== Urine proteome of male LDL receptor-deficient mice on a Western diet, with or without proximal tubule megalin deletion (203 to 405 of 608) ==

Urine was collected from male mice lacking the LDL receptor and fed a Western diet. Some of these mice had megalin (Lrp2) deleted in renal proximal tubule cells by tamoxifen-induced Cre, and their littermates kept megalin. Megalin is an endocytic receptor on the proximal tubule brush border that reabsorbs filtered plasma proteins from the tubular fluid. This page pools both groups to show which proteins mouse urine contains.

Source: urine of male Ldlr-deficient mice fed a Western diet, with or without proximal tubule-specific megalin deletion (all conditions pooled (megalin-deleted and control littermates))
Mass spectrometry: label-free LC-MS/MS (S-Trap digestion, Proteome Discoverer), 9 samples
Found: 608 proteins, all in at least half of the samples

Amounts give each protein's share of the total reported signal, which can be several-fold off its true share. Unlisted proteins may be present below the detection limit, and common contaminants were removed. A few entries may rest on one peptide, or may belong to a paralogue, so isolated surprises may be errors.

Pro-cathepsin H (Ctsh) [P49935]	92 ppm
Peptidase inhibitor 16 (Pi16) [Q9ET66]	92 ppm
Transgelin-2 (Tagln2) [Q9WVA4]	91 ppm, detected in 8 of 9
Glypican-4 (Gpc4) [P51655]	91 ppm, detected in 8 of 9
N-acetylgalactosamine-6-sulfatase (Galns) [Q571E4]	90 ppm
Adiponectin (Adipoq) [Q60994]	90 ppm, detected in 8 of 9
Lipopolysaccharide-binding protein (Lbp) [Q61805]	89 ppm
Growth hormone receptor (Ghr) [P16882]	89 ppm, detected in 6 of 9
Apolipoprotein D (Apod) [P51910]	88 ppm
Lysosomal alpha-mannosidase (Man2b1) [O09159]	86 ppm
14-3-3 protein zeta/delta (Ywhaz) [P63101]	85 ppm
Galectin-4 (Lgals4) [Q8K419]	85 ppm, detected in 8 of 9
SH3 domain-binding glutamic acid-rich-like protein 3 (Sh3bgrl3) [Q91VW3]	84 ppm
Triosephosphate isomerase (Tpi1) [P17751]	83 ppm
Ig kappa chain V-V region HP R16.7 (P01644)	83 ppm
Beta-1,3-N-acetylglucosaminyltransferase lunatic fringe (Lfng) [O09010]	81 ppm, detected in 7 of 9
C-C motif chemokine 8 (Ccl8) [Q9Z121]	80 ppm, detected in 7 of 9
EGF-containing fibulin-like extracellular matrix protein 1 (Efemp1) [Q8BPB5]	80 ppm
Collectrin (Cltrn) [Q9ESG4]	80 ppm
Cathepsin E (Ctse) [P70269]	78 ppm
Cyclic GMP-AMP phosphodiesterase SMPDL3A (Smpdl3a) [P70158]	78 ppm, detected in 8 of 9
Calreticulin (Calr) [P14211]	77 ppm
Cathepsin Z (Ctsz) [Q9WUU7]	77 ppm
Histone H2B type 1-F/J/L (H2bc7) [P10853]	76 ppm
Ephrin-A1 (Efna1) [P52793]	74 ppm, detected in 7 of 9
Cadherin-5 (Cdh5) [P55284]	74 ppm
Macrophage-capping protein (Capg) [P24452]	74 ppm, detected in 8 of 9
Thioredoxin (Txn) [P10639]	74 ppm
Ig kappa chain V-VI region NQ2-17.4.1 (P04940)	73 ppm
Matrix remodeling-associated protein 8 (Mxra8) [Q9DBV4]	73 ppm, detected in 8 of 9
Alpha-enolase (Eno1) [P17182]	73 ppm
Angiogenin (Ang) [P21570]	71 ppm, detected in 6 of 9
Cathelicidin antimicrobial peptide (Camp) [P51437]	71 ppm
Immunoglobulin superfamily containing leucine-rich repeat protein (Islr) [Q6GU68]	69 ppm, detected in 8 of 9
Cadherin-11 (Cdh11) [P55288]	69 ppm
C-reactive protein (Crp) [P14847]	68 ppm, detected in 7 of 9
Histone H4 (H4c1) [P62806]	68 ppm
Mannose-binding protein A (Mbl1) [P39039]	68 ppm, detected in 7 of 9
Adapter Sh3bgrl (Sh3bgrl) [Q9JJU8]	67 ppm, detected in 8 of 9
Pancreatic triacylglycerol lipase (Pnlip) [Q6P8U6]	67 ppm
L-lactate dehydrogenase B chain (Ldhb) [P16125]	67 ppm
Nucleobindin-1 (Nucb1) [Q02819]	66 ppm
Amino acid transporter heavy chain SLC3A1 (Slc3a1) [Q91WV7]	65 ppm
Glutaredoxin-1 (Glrx) [Q9QUH0]	64 ppm, detected in 8 of 9
V-type proton ATPase subunit S1 (Atp6ap1) [Q9R1Q9]	63 ppm, detected in 7 of 9
Na(+)/H(+) exchange regulatory cofactor NHE-RF1 (Nherf1) [P70441]	63 ppm
Sushi domain-containing protein 2 (Susd2) [Q9DBX3]	63 ppm
Melanoma-derived growth regulatory protein (Mia) [Q61865]	61 ppm, detected in 8 of 9
Peroxiredoxin-6 (Prdx6) [O08709]	61 ppm, detected in 8 of 9
Meteorin-like protein (Metrnl) [Q8VE43]	61 ppm, detected in 8 of 9
Angiopoietin-related protein 2 (Angptl2) [Q9R045]	60 ppm, detected in 8 of 9
Lymphocyte antigen 6D (Ly6d) [P35459]	60 ppm
Desmocollin-2 (Dsc2) [P55292]	60 ppm
Cathepsin D (Ctsd) [P18242]	60 ppm
Beta-1,3-galactosyl-O-glycosyl-glycoprotein beta-1,6-N-acetylglucosaminyltransferase (Gcnt1) [Q09324]	59 ppm, detected in 8 of 9
Malate dehydrogenase, cytoplasmic (Mdh1) [P14152]	59 ppm
Collagen alpha-2(XI) chain (Col11a2) [Q64739]	58 ppm, detected in 8 of 9
Myeloid-derived growth factor (Mydgf) [Q9CPT4]	57 ppm, detected in 8 of 9
Retinol-binding protein 2 (Rbp2) [Q08652]	57 ppm, detected in 8 of 9
Carbonic anhydrase 3 (Ca3) [P16015]	57 ppm, detected in 8 of 9
Mannose-binding protein C (Mbl2) [P41317]	55 ppm, detected in 7 of 9
Isocitrate dehydrogenase [NADP] cytoplasmic (Idh1) [O88844]	53 ppm
Renin receptor (Atp6ap2) [Q9CYN9]	53 ppm, detected in 8 of 9
Cathepsin S (Ctss) [O70370]	52 ppm
Prostasin (Prss8) [Q9ESD1]	52 ppm, detected in 8 of 9
Disintegrin and metalloproteinase domain-containing protein 15 (Adam15) [O88839]	52 ppm, detected in 7 of 9
Collagen alpha-1(IX) chain (Col9a1) [Q05722]	52 ppm, detected in 6 of 9
Rho GDP-dissociation inhibitor 1 (Arhgdia) [Q99PT1]	51 ppm, detected in 7 of 9
Ig kappa chain V region Mem5 (P84750)	51 ppm, detected in 7 of 9
Vitamin K-dependent protein C (Proc) [P33587]	50 ppm, detected in 8 of 9
Chloride intracellular channel protein 1 (Clic1) [Q9Z1Q5]	50 ppm
Protein FAM3B (Fam3b) [Q9D309]	49 ppm
Agrin (Agrn) [A2ASQ1]	48 ppm, detected in 8 of 9
Aldo-keto reductase family 1 member C21 (Akr1c21) [Q91WR5]	48 ppm, detected in 8 of 9
Peptidyl-prolyl cis-trans isomerase B (Ppib) [P24369]	48 ppm
Lipoprotein lipase (Lpl) [P11152]	48 ppm, detected in 8 of 9
Di-N-acetylchitobiase (Ctbs) [Q8R242]	47 ppm, detected in 8 of 9
Ig kappa chain V-III region PC 3741/TEPC 111 (P01660)	47 ppm, detected in 8 of 9
Phosphoglycerate kinase 1 (Pgk1) [P09411]	47 ppm, detected in 7 of 9
Phosphatidylethanolamine-binding protein 1 (Pebp1) [P70296]	47 ppm, detected in 7 of 9
Autotaxin (Enpp2) [Q9R1E6]	46 ppm
Glutathione S-transferase P 1 (Gstp1) [P19157]	46 ppm
Histone H3.3C (H3-5) [P02301]	45 ppm, detected in 8 of 9
Lysozyme C-1 (Lyz1) [P17897]	45 ppm, detected in 6 of 9
Parvalbumin alpha (Pvalb) [P32848]	45 ppm, detected in 8 of 9
Chitotriosidase-1 (Chit1) [Q9D7Q1]	44 ppm
Inhibitor of carbonic anhydrase (Inhca) [Q9DBD0]	43 ppm, detected in 8 of 9
Procollagen C-endopeptidase enhancer 1 (Pcolce) [Q61398]	43 ppm
Protein disulfide-isomerase (P4hb) [P09103]	42 ppm
Glutathione S-transferase Mu 1 (Gstm1) [P10649]	42 ppm
Tripeptidyl-peptidase 1 (Tpp1) [O89023]	42 ppm
Lithostathine-2 (Reg2) [Q08731]	41 ppm, detected in 6 of 9
Non-selective voltage-gated ion channel VDAC1 (Vdac1) [Q60932]	41 ppm
Beta-mannosidase (Manba) [Q8K2I4]	41 ppm, detected in 8 of 9
Fructose-1,6-bisphosphatase 1 (Fbp1) [Q9QXD6]	41 ppm
CMRF35-like molecule 9 (Cd300lg) [Q1ERP8]	41 ppm
Broad substrate specificity ATP-binding cassette transporter ABCG2 (Abcg2) [Q7TMS5]	40 ppm
Fatty acid-binding protein, adipocyte (Fabp4) [P04117]	40 ppm, detected in 7 of 9
Secretoglobin family 2B member 24 (Scgb2b24) [Q7M747]	40 ppm
C-type lectin domain family 11 member A (Clec11a) [O88200]	40 ppm, detected in 8 of 9
Elongation factor 1-alpha 1 (Eef1a1) [P10126]	40 ppm, detected in 7 of 9
Angiotensin-converting enzyme (Ace) [P09470]	39 ppm, detected in 8 of 9
Insulin-like growth factor 1 (Igf1) [P05017]	38 ppm, detected in 8 of 9
Periostin (Postn) [Q62009]	38 ppm
Tetranectin (Clec3b) [P43025]	38 ppm, detected in 7 of 9
Low-density lipoprotein receptor-related protein 2 (Lrp2) [A2ARV4]	38 ppm
Ig gamma-2A chain C region secreted form (P01864)	38 ppm, detected in 7 of 9
Endosialin (Cd248) [Q91V98]	37 ppm, detected in 8 of 9
Extracellular matrix protein 1 (Ecm1) [Q61508]	37 ppm, detected in 7 of 9
Papilin (Papln) [Q9EPX2]	36 ppm, detected in 7 of 9
Lysosomal Pro-X carboxypeptidase (Prcp) [Q7TMR0]	35 ppm, detected in 8 of 9
C4b-binding protein (C4bpa) [P08607]	35 ppm, detected in 8 of 9
Immunoglobulin kappa variable 5-48 (Igkv5-48) [P01642]	35 ppm
Ig alpha chain C region (P01878)	35 ppm, detected in 8 of 9
Submaxillary gland androgen-regulated protein 2, isoform alpha (Smr2) [O09133]	34 ppm, detected in 7 of 9
Mucin-2 (Muc2) [Q80Z19]	34 ppm
2-iminobutanoate/2-iminopropanoate deaminase (Rida) [P52760]	34 ppm, detected in 7 of 9
Histone H2A type 1-D (H2ac7) [C0HKE3]	34 ppm, detected in 8 of 9
Gastricsin (Pgc) [Q9D7R7]	34 ppm, detected in 7 of 9
Thioredoxin domain-containing protein 17 (Txndc17) [Q9CQM5]	34 ppm
Tenascin (Tnc) [Q80YX1]	34 ppm, detected in 8 of 9
Pantetheinase (Vnn1) [Q9Z0K8]	33 ppm, detected in 8 of 9
Secretoglobin family 2B member 2 (Scgb2b2) [Q6UGQ3]	33 ppm, detected in 5 of 9
V-type proton ATPase 16 kDa proteolipid subunit c (Atp6v0c) [P63082]	33 ppm, detected in 8 of 9
Nucleoside diphosphate kinase B (Nme2) [Q01768]	33 ppm
Asialoglycoprotein receptor 1 (Asgr1) [P34927]	33 ppm, detected in 6 of 9
3'(2'),5'-bisphosphate nucleotidase 1 (Bpnt1) [Q9Z0S1]	33 ppm, detected in 8 of 9
Kallikrein 1-related peptidase b24 (Klk1b24) [Q61754]	32 ppm, detected in 7 of 9
Metalloproteinase inhibitor 2 (Timp2) [P25785]	32 ppm, detected in 6 of 9
Kallikrein 1-related peptidase b27 (Klk1b27) [Q9JM71]	32 ppm, detected in 8 of 9
Immunoglobulin heavy constant gamma 2B (Ighg2b) [P01867]	32 ppm, detected in 6 of 9
Argininosuccinate synthase (Ass1) [P16460]	31 ppm, detected in 8 of 9
Ig lambda-1 chain C region (P01843)	31 ppm, detected in 8 of 9
Leukocyte cell-derived chemotaxin-2 (Lect2) [O88803]	31 ppm, detected in 8 of 9
Complement component C9 (C9) [P06683]	31 ppm, detected in 7 of 9
Vomeromodulin (Bpifb9a) [Q80XI7]	31 ppm
Gastrokine-2 (Gkn2) [Q9CQS6]	31 ppm, detected in 7 of 9
Afamin (Afm) [O89020]	31 ppm, detected in 8 of 9
Lysosomal acid lipase/cholesteryl ester hydrolase (Lipa) [Q9Z0M5]	30 ppm, detected in 6 of 9
Somatotropin (Gh1) [P06880]	30 ppm, detected in 8 of 9
Cytochrome c, somatic (Cycs) [P62897]	30 ppm
Protein FAM151A (Fam151a) [Q8QZW3]	29 ppm, detected in 8 of 9
Tsukushi (Tsku) [Q8CBR6]	29 ppm, detected in 5 of 9
Peroxiredoxin-1 (Prdx1) [P35700]	28 ppm, detected in 8 of 9
Fatty acid-binding protein, heart (Fabp3) [P11404]	27 ppm
Transforming growth factor beta receptor type 3 (Tgfbr3) [O88393]	27 ppm, detected in 8 of 9
Serine protease HTRA1 (Htra1) [Q9R118]	27 ppm
Angiotensin-converting enzyme 2 (Ace2) [Q8R0I0]	27 ppm
Coagulation factor XIII B chain (F13b) [Q07968]	27 ppm, detected in 7 of 9
Carbonic anhydrase 6 (Ca6) [P18761]	26 ppm
Ig gamma-3 chain C region (P03987)	26 ppm, detected in 8 of 9
Insulin-like growth factor-binding protein 3 (Igfbp3) [P47878]	26 ppm, detected in 8 of 9
Putative protein-lysine deacylase ABHD14B (Abhd14b) [Q8VCR7]	26 ppm, detected in 8 of 9
Costars family protein ABRACL (Abracl) [Q4KML4]	26 ppm
Amyloid-beta precursor protein (App) [P12023]	26 ppm, detected in 8 of 9
WD repeat-containing protein 1 (Wdr1) [O88342]	26 ppm
Coagulation factor VII (F7) [P70375]	25 ppm, detected in 6 of 9
Carbonic anhydrase 2 (Ca2) [P00920]	25 ppm
Galectin-3-binding protein (Lgals3bp) [Q07797]	25 ppm
ADAM DEC1 (Adamdec1) [Q9R0X2]	25 ppm, detected in 6 of 9
Acid ceramidase (Asah1) [Q9WV54]	25 ppm
Myeloblastin (Prtn3) [Q61096]	25 ppm, detected in 7 of 9
UMP-CMP kinase (Cmpk1) [Q9DBP5]	24 ppm, detected in 8 of 9
Lysosomal alpha-glucosidase (Gaa) [P70699]	24 ppm
Thioredoxin-dependent peroxide reductase, mitochondrial (Prdx3) [P20108]	23 ppm, detected in 8 of 9
Parkinson disease protein 7 homolog (Park7) [Q99LX0]	23 ppm, detected in 7 of 9
Gastrotropin (Fabp6) [P51162]	23 ppm, detected in 5 of 9
Eukaryotic translation initiation factor 5A-1 (Eif5a) [P63242]	23 ppm, detected in 7 of 9
Eosinophil cationic protein 2 (Ear2) [P97425]	23 ppm
N-acetylglucosamine-6-sulfatase (Gns) [Q8BFR4]	23 ppm, detected in 8 of 9
Glia maturation factor gamma (Gmfg) [Q9ERL7]	23 ppm, detected in 8 of 9
Phosphoglycerate mutase 1 (Pgam1) [Q9DBJ1]	22 ppm, detected in 6 of 9
Ephrin-B1 (Efnb1) [P52795]	22 ppm, detected in 8 of 9
Sulfotransferase 1 family member D1 (Sult1d1) [Q3UZZ6]	22 ppm, detected in 8 of 9
Vitronectin (Vtn) [P29788]	21 ppm, detected in 7 of 9
Serum amyloid P-component (Apcs) [P12246]	21 ppm, detected in 6 of 9
Peptidoglycan recognition protein 1 (Pglyrp1) [O88593]	21 ppm, detected in 6 of 9
Polymeric immunoglobulin receptor (Pigr) [O70570]	21 ppm
Carboxypeptidase Q (Cpq) [Q9WVJ3]	21 ppm, detected in 8 of 9
Secretoglobin family 2B member 20 (Scgb2b20) [Q9JI02]	21 ppm, detected in 8 of 9
Prelamin-A/C (Lmna) [P48678]	21 ppm, detected in 7 of 9
Elongation factor Tu, mitochondrial (Tufm) [Q8BFR5]	21 ppm
Alcohol dehydrogenase 1 (Adh1) [P00329]	21 ppm, detected in 8 of 9
Signal-induced proliferation-associated 1-like protein 1 (Sipa1l1) [Q8C0T5]	20 ppm, detected in 7 of 9
Protein disulfide-isomerase A3 (Pdia3) [P27773]	20 ppm, detected in 8 of 9
EGF-containing fibulin-like extracellular matrix protein 2 (Efemp2) [Q9WVJ9]	20 ppm, detected in 6 of 9
Retinoid-inducible serine carboxypeptidase (Scpep1) [Q920A5]	20 ppm, detected in 8 of 9
Apolipoprotein C-I (Apoc1) [P34928]	20 ppm, detected in 6 of 9
Complement C1q subcomponent subunit B (C1qb) [P14106]	20 ppm, detected in 7 of 9
Centrosomal protein CEP57L1 (Cep57l1) [Q8VDS7]	19 ppm, detected in 8 of 9
Tubulin beta-4B chain (Tubb4b) [P68372]	19 ppm, detected in 8 of 9
Mth938 domain-containing protein (Aamdc) [Q8R0P4]	19 ppm, detected in 7 of 9
Galactocerebrosidase (Galc) [P54818]	19 ppm, detected in 8 of 9
Actin, alpha cardiac muscle 1 (Actc1) [P68033]	19 ppm, detected in 7 of 9
Ig kappa chain V-V region L6 (P01638)	19 ppm, detected in 5 of 9
Prostatic spermine-binding protein (Sbp) [P15501]	19 ppm
Mucin-like protein 2 (Mucl2) [P02815]	19 ppm, detected in 6 of 9
Fibrinogen-like protein 1 (Fgl1) [Q71KU9]	19 ppm, detected in 6 of 9
Aquaporin-1 (Aqp1) [Q02013]	18 ppm, detected in 8 of 9
Ig kappa chain V-VI region NQ2-6.1 (P04945)	18 ppm, detected in 8 of 9
Destrin (Dstn) [Q9R0P5]	18 ppm, detected in 7 of 9
Serine protease inhibitor A3M (Serpina3m) [Q03734]	18 ppm, detected in 7 of 9
PDZK1-interacting protein 1 (Pdzk1ip1) [Q9CQH0]	17 ppm, detected in 8 of 9